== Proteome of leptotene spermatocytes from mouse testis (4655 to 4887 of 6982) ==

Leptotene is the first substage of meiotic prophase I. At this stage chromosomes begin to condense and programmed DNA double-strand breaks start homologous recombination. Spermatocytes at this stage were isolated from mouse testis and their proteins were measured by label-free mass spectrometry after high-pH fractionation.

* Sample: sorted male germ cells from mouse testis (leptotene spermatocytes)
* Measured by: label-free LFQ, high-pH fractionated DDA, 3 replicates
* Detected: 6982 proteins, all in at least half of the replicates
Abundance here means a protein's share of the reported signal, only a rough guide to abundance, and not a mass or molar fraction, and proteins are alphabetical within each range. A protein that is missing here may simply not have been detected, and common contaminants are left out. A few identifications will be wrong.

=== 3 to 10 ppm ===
* Abcd1 (ATP-binding cassette sub-family D member 1)
* Abi2 (Abl interactor 2)
* Adad2 (Adenosine deaminase domain-containing protein 2)
* Adam1b (Disintegrin and metalloproteinase domain-containing protein 1b)
* Adar (Double-stranded RNA-specific adenosine deaminase)
* Adck5 (Uncharacterized aarF domain-containing protein kinase 5)
* Adprm (Manganese-dependent ADP-ribose/CDP-alcohol diphosphatase)
* Akt1 (RAC-alpha serine/threonine-protein kinase)
* Aldh5a1 (Succinate-semialdehyde dehydrogenase, mitochondrial)
* Ankrd52 (Serine/threonine-protein phosphatase 6 regulatory ankyrin repeat subunit C)
* Ankzf1 (tRNA endonuclease ANKZF1)
* Ap3s2 (AP-3 complex subunit sigma-2)
* Ap4b1 (AP-4 complex subunit beta-1)
* Araf (Serine/threonine-protein kinase A-Raf)
* Arid3a (AT-rich interactive domain-containing protein 3A)
* Arrb2 (Beta-arrestin-2)
* Arxes2/Arxes1 (Adipocyte-related X-chromosome expressed sequence 2)
* Asap2 (Arf-GAP with SH3 domain, ANK repeat and PH domain-containing protein 2)
* Asb9 (Ankyrin repeat and SOCS box protein 9)
* Atp1b1 (Sodium/potassium-transporting ATPase subunit beta-1)
* Aven (Cell death regulator Aven)
* Avl9 (Late secretory pathway protein AVL9 homolog)
* Bckdhb (2-oxoisovalerate dehydrogenase subunit beta, mitochondrial)
* Bcl7b (B-cell CLL/lymphoma 7 protein family member B)
* Camsap2 (Calmodulin-regulated spectrin-associated protein 2)
* Cav1 (Caveolin-1)
* Ccdc138 (Coiled-coil domain-containing protein 138)
* Ccdc186 (Coiled-coil domain-containing protein 186)
* Cd151 (CD151 antigen)
* Cd9 (CD9 antigen)
* Cdk5rap1 (Mitochondrial tRNA methylthiotransferase CDK5RAP1)
* Cdkn2d (Cyclin-dependent kinase 4 inhibitor D)
* Cds1 (Phosphatidate cytidylyltransferase 1)
* Cdyl2 (Chromodomain Y-like protein 2)
* Cenpk (Centromere protein K)
* Cenpq (Centromere protein Q)
* Cep68 (Centrosomal protein of 68 kDa)
* Cep97 (Centrosomal protein of 97 kDa)
* Cfap221 (Cilia- and flagella-associated protein 221)
* Chd5 (Chromodomain-helicase-DNA-binding protein 5)
* Cir1 (Corepressor interacting with RBPJ 1)
* Clcn7 (H(+)/Cl(-) exchange transporter 7)
* Clic1 (Chloride intracellular channel protein 1)
* Cnot8 (CCR4-NOT transcription complex subunit 8)
* Cnpy3 (Protein canopy homolog 3)
* Col6a2 (Collagen alpha-2(VI) chain)
* Commd6 (COMM domain-containing protein 6)
* Cry2 (Cryptochrome-2)
* Ctsl (Procathepsin L)
* Ddx3x (ATP-dependent RNA helicase DDX3X)
* Dennd1a (DENN domain-containing protein 1A)
* Derl2 (Derlin-2)
* Dhx32 (Putative pre-mRNA-splicing factor ATP-dependent RNA helicase DHX32)
* Dnajc1 (DnaJ homolog subfamily C member 1)
* Ecd (Protein ecdysoneless homolog)
* Echdc2 (Enoyl-CoA hydratase domain-containing protein 2, mitochondrial)
* Efhd1 (EF-hand domain-containing protein D1)
* Eif2ak4 (eIF-2-alpha kinase GCN2)
* Elp6 (Elongator complex protein 6)
* Eml3 (Echinoderm microtubule-associated protein-like 3)
* Ep300 (Histone acetyltransferase p300)
* Erlec1 (Endoplasmic reticulum lectin 1)
* Ern1 (Serine/threonine-protein kinase/endoribonuclease IRE1)
* Ethe1 (Persulfide dioxygenase ETHE1, mitochondrial)
* Etnk1 (Ethanolamine kinase 1)
* Fam241a (Uncharacterized protein FAM241A)
* Fbxw8 (F-box/WD repeat-containing protein 8)
* Fhip1b (FHF complex subunit HOOK-interacting protein 1B)
* Fkbpl (FK506-binding protein-like)
* Gatb (Glutamyl-tRNA(Gln) amidotransferase subunit B, mitochondrial)
* Gemin7 (Gem-associated protein 7)
* Ggnbp2 (Gametogenetin-binding protein 2)
* Glce (D-glucuronyl C5-epimerase)
* Golm2 (Protein GOLM2)
* Gpam (Glycerol-3-phosphate acyltransferase 1, mitochondrial)
* Grn (Progranulin)
* Gstm7 (Glutathione S-transferase Mu 7)
* Gtpbp3 (5-taurinomethyluridine-[tRNA] synthase subunit GTPB3, mitochondrial)
* Hax1 (HCLS1-associated protein X-1)
* Hdac3 (Histone deacetylase 3)
* Heatr5a (HEAT repeat-containing protein 5A)
* Hemk2 (Methyltransferase HEMK2)
* Hfm1 (Probable ATP-dependent DNA helicase HFM1)
* Hira (Protein HIRA)
* Hmg20a (High mobility group protein 20A)
* Hs1bp3 (HCLS1-binding protein 3)
* Ifi30 (Gamma-interferon-inducible lysosomal thiol reductase)
* Ift46 (Intraflagellar transport protein 46 homolog)
* Ikbkb (Inhibitor of nuclear factor kappa-B kinase subunit beta)
* Kctd9 (BTB/POZ domain-containing protein KCTD9)
* Kdm5b (Lysine-specific demethylase 5B)
* Kdm6a (Lysine-specific demethylase 6A)
* Kif13a (Kinesin-like protein KIF13A)
* Kifap3 (Kinesin-associated protein 3)
* Lclat1 (Lysocardiolipin acyltransferase 1)
* Letmd1 (LETM1 domain-containing protein 1)
* Lmbrd1 (Lysosomal cobalamin transport escort protein LMBD1)
* Lrrc49 (Leucine-rich repeat-containing protein 49)
* Macroh2a2 (Core histone macro-H2A.2)
* Man1a2 (Mannosyl-oligosaccharide 1,2-alpha-mannosidase IB)
* Man2a1 (Alpha-mannosidase 2)
* Mapk15 (Mitogen-activated protein kinase 15)
* Mcl1 (Induced myeloid leukemia cell differentiation protein Mcl-1 homolog)
* Med29 (Mediator of RNA polymerase II transcription subunit 29)
* Mief1 (Mitochondrial dynamics protein MID51)
* Mien1 (Migration and invasion enhancer 1)
* Mier3 (Mesoderm induction early response protein 3)
* Miga1 (Mitoguardin 1)
* Mns1 (Meiosis-specific nuclear structural protein 1)
* Moap1 (Modulator of apoptosis 1)
* Mrpl10 (Large ribosomal subunit protein uL10m)
* Mrpl33 (Large ribosomal subunit protein bL33m)
* Mrpl53 (Large ribosomal subunit protein mL53)
* Mrpl55 (Large ribosomal subunit protein mL55)
* Mtfr2 (Mitochondrial fission regulator 2)
* Mtmr10 (Myotubularin-related protein 10)
* Mttp (Microsomal triglyceride transfer protein large subunit)
* Mvb12a (Multivesicular body subunit 12A)
* Mydgf (Myeloid-derived growth factor)
* Myh7 (Myosin-7)
* Myof (Myoferlin)
* Mzt2 (Mitotic-spindle organizing protein 2)
* Nanp (N-acylneuraminate-9-phosphatase)
* Nbeal2 (Neurobeachin-like protein 2)
* Ndufaf4 (NADH dehydrogenase [ubiquinone] 1 alpha subcomplex assembly factor 4)
* Nfyb (Nuclear transcription factor Y subunit beta)
* Nfyc (Nuclear transcription factor Y subunit gamma)
* Nol12 (Nucleolar protein 12)
* Nopchap1 (NOP protein chaperone 1)
* Npc1 (NPC intracellular cholesterol transporter 1)
* Nprl3 (GATOR1 complex protein NPRL3)
* Nr2c2ap (Nuclear receptor 2C2-associated protein)
* Nr3c1 (Glucocorticoid receptor)
* Nup42 (Nucleoporin NUP42)
* Obi1 (ORC ubiquitin ligase 1)
* Ogg1 (N-glycosylase/DNA lyase)
* Paip2b (Polyadenylate-binding protein-interacting protein 2B)
* Patj (InaD-like protein)
* Pctp (Phosphatidylcholine transfer protein)
* Pex26 (Peroxisome assembly protein 26)
* Pfkl (ATP-dependent 6-phosphofructokinase, liver type)
* Pgk2 (Phosphoglycerate kinase 2)
* Pgs1 (CDP-diacylglycerol--glycerol-3-phosphate 3-phosphatidyltransferase, mitochondrial)
* Phc1 (Polyhomeotic-like protein 1)
* Phc2 (Polyhomeotic-like protein 2)
* Plekhf1 (Pleckstrin homology domain-containing family F member 1)
* Plxnb2 (Plexin-B2)
* Pmvk (Phosphomevalonate kinase)
* Pnpla7 (Patatin-like phospholipase domain-containing protein 7)
* Ppox (Protoporphyrinogen oxidase)
* Ppp1r12c (Protein phosphatase 1 regulatory subunit 12C)
* Ppp1r13b (Apoptosis-stimulating of p53 protein 1)
* Prkra (Interferon-inducible double-stranded RNA-dependent protein kinase activator A)
* Psmg4 (Proteasome assembly chaperone 4)
* Pten (Phosphatidylinositol 3,4,5-trisphosphate 3-phosphatase and dual-specificity protein phosphatase PTEN)
* Pts (6-pyruvoyl tetrahydrobiopterin synthase)
* Pycr1 (Pyrroline-5-carboxylate reductase 1, mitochondrial)
* Pygl (Glycogen phosphorylase, liver form)
* Rab23 (Ras-related protein Rab-23)
* Rab35 (Ras-related protein Rab-35)
* Rapgef2 (Rap guanine nucleotide exchange factor 2)
* Retreg2 (Reticulophagy regulator 2)
* Rimbp3 (RIMS-binding protein 3)
* Rimklb (Beta-citrylglutamate synthase B)
* Rmnd5a (E3 ubiquitin-protein ligase RMND5A)
* rp9 (Retinitis pigmentosa 9 protein homolog)
* Rpf1 (Ribosome production factor 1)
* Rps6kb1 (Ribosomal protein S6 kinase beta-1)
* Rrp36 (Ribosomal RNA processing protein 36 homolog)
* Rsbn1 (Lysine-specific demethylase 9)
* Rundc3b (RUN domain-containing protein 3B)
* Senp6 (Sentrin-specific protease 6)
* Septin8 (Septin-8)
* Shroom3 (Protein Shroom3)
* Skp2 (S-phase kinase-associated protein 2)
* Slbp (Histone RNA hairpin-binding protein)
* Slc25a22 (Mitochondrial glutamate carrier 1)
* Slc7a1 (High affinity cationic amino acid transporter 1)
* Smpd2 (Sphingomyelin phosphodiesterase 2)
* Snapc1 (snRNA-activating protein complex subunit 1)
* Snapc4 (snRNA-activating protein complex subunit 4)
* Snrnp48 (U11/U12 small nuclear ribonucleoprotein 48 kDa protein)
* Snx30 (Sorting nexin-30)
* Spa17 (Sperm surface protein Sp17)
* Spag5 (Sperm-associated antigen 5)
* Spen (Msx2-interacting protein)
* Sprtn (DNA-dependent metalloprotease SPRTN)
* Stard3nl (STARD3 N-terminal-like protein)
* Stard4 (StAR-related lipid transfer protein 4)
* Stard7 (StAR-related lipid transfer protein 7, mitochondrial)
* Stim2 (Stromal interaction molecule 2)
* Stn1 (CST complex subunit STN1)
* Stx6 (Syntaxin-6)
* Stx7 (Syntaxin-7)
* Styx (Serine/threonine/tyrosine-interacting protein)
* Suds3 (Sin3 histone deacetylase corepressor complex component SDS3)
* Susd2 (Sushi domain-containing protein 2)
* Syvn1 (E3 ubiquitin-protein ligase synoviolin)
* Tapt1 (Transmembrane anterior posterior transformation protein 1)
* Tbc1d20 (TBC1 domain family member 20)
* Tbpl1 (TATA box-binding protein-like 1)
* Tefm (Transcription elongation factor, mitochondrial)
* Tex15 (Testis-expressed protein 15)
* Tgfbrap1 (Transforming growth factor-beta receptor-associated protein 1)
* Tgs1 (Trimethylguanosine synthase)
* Timm8a2 (Putative mitochondrial import inner membrane translocase subunit Tim8 A-B)
* Tm9sf1 (Transmembrane 9 superfamily member 1)
* Tmem135 (Transmembrane protein 135)
* Tmem245 (Transmembrane protein 245)
* Tor1a (Torsin-1A)
* Tp53bp2 (Apoptosis-stimulating of p53 protein 2)
* Trim37 (E3 ubiquitin-protein ligase TRIM37)
* Tsen2 (tRNA-splicing endonuclease subunit Sen2)
* Tsga10 (Testis-specific gene 10 protein)
* Ttc21a (Tetratricopeptide repeat protein 21A)
* Ttc9c (Tetratricopeptide repeat protein 9C)
* Tyw1 (S-adenosyl-L-methionine-dependent tRNA 4-demethylwyosine synthase TYW1)
* Ube2j1 (Ubiquitin-conjugating enzyme E2 J1)
* Ubqln2 (Ubiquilin-2)
* Uqcc3 (Ubiquinol-cytochrome-c reductase complex assembly factor 3)
* Usp42 (Ubiquitin carboxyl-terminal hydrolase 42)
* Vkorc1l1 (Vitamin K epoxide reductase complex subunit 1-like protein 1)
* Wasf1 (Actin-binding protein WASF1)
* Washc1 (WASH complex subunit 1)
* Wbp4 (WW domain-binding protein 4)
* Wdr83 (WD repeat domain-containing protein 83)
* Wnk2 (Serine/threonine-protein kinase WNK2)
* Yipf4 (Protein YIPF4)
* Yipf5 (Protein YIPF5)
* Ythdf3 (YTH domain-containing family protein 3)
* Zdhhc21 (Palmitoyltransferase ZDHHC21)
* Zfyve1 (Zinc finger FYVE domain-containing protein 1)
* Zmym3 (Zinc finger MYM-type protein 3)